Effect of 4 h MG132 proteasome inhibition on the proteome of HEK293 cells expressing PSMA4-miniTurbo

HEK293-derived Flp-In T-REx cells expressing a PSMA4-miniTurbo fusion were treated with 20 µM MG132 for four hours, or left untreated. PSMA4 is a subunit of the 20S proteasome core, and miniTurbo is a biotin ligase used for proximity labelling. MG132 blocks the proteasome's proteolytic activity, so proteins that are normally degraded quickly accumulate within hours. Whole-cell lysates were compared.

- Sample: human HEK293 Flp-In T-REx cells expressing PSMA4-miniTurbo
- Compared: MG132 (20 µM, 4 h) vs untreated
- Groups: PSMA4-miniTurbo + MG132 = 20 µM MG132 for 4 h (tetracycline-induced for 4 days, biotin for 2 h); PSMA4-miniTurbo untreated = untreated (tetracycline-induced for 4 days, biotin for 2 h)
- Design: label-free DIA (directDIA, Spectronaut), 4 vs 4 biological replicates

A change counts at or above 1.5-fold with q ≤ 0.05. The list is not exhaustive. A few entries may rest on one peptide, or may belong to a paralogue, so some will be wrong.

Of 6419 proteins tested, 26 were higher and 3 lower in “PSMA4-miniTurbo + MG132” than in “PSMA4-miniTurbo untreated”.

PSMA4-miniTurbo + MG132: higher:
gene_name	accession	protein_name	fold_change	same_direction_in
IER5	Q5VY09	Immediate early response gene 5 protein	12-fold	4/4
MIDN	Q504T8	Midnolin	8.7-fold	4/4
PPDPF	Q9H3Y8	Pancreatic progenitor cell differentiation and proliferation factor	6.1-fold	4/4
MARCHF7	Q9H992	E3 ubiquitin-protein ligase MARCHF7	4.7-fold	4/4
CDKN1A	P38936	Cyclin-dependent kinase inhibitor 1	3.7-fold	4/4
MYC	P01106	Myc proto-oncogene protein	3.6-fold	4/4
JUN	P05412	Transcription factor Jun	3.4-fold	4/4
TMBIM6	P55061	Bax inhibitor 1	3.1-fold	4/4
CDT1	Q9H211	DNA replication factor Cdt1	3.1-fold	4/4
PTOV1	Q86YD1	Prostate tumor-overexpressed gene 1 protein	2.6-fold	4/4
IFRD1	O00458	Interferon-related developmental regulator 1	2.6-fold	4/4
USP46	P62068	Ubiquitin carboxyl-terminal hydrolase 46	2.4-fold	4/4
RNF187	Q5TA31	E3 ubiquitin-protein ligase RNF187	2.3-fold	4/4
TRPC4AP	Q8TEL6	Short transient receptor potential channel 4-associated protein	2.2-fold	4/4
KLHL15	Q96M94	Kelch-like protein 15	2-fold	4/4
SQLE	Q14534	Squalene monooxygenase	2-fold	4/4
OS9	Q13438	Protein OS-9	1.9-fold	4/4
RRP36	Q96EU6	Ribosomal RNA processing protein 36 homolog	1.9-fold	4/4
CDC6	Q99741	Cell division control protein 6 homolog	1.8-fold	4/4
MED10	Q9BTT4	Mediator of RNA polymerase II transcription subunit 10	1.8-fold	4/4
AKIRIN2	Q53H80	Akirin-2	1.7-fold	4/4
TSPYL1	Q9H0U9	Testis-specific Y-encoded-like protein 1	1.7-fold	4/4
CDC20	Q12834	Cell division cycle protein 20 homolog	1.7-fold	4/4
ID4	P47928	DNA-binding protein inhibitor ID-4	1.7-fold	4/4
NUSAP1	Q9BXS6	Nucleolar and spindle-associated protein 1	1.6-fold	4/4
MORF4L2	Q15014	Mortality factor 4-like protein 2	1.5-fold	4/4

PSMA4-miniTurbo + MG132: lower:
gene	protein_id	name	fold_change	same_direction_in
MDK	P21741	Midkine	2.4-fold	4/4
LGALS3BP	Q08380	Galectin-3-binding protein	1.9-fold	4/4
CHCHD2	Q9Y6H1	Coiled-coil-helix-coiled-coil-helix domain-containing protein 2	1.8-fold	4/4

Among the proteins that rise are rapidly turned-over proteasome substrates: the immediate-early proteins IER5 and JUN, the transcription factor MYC, the cell-cycle regulators CDKN1A, CDT1, CDC6 and CDC20, and the E3 ligases MARCHF7 and RNF187. Midnolin, itself a mediator of proteasomal degradation of immediate-early proteins, increases almost ninefold.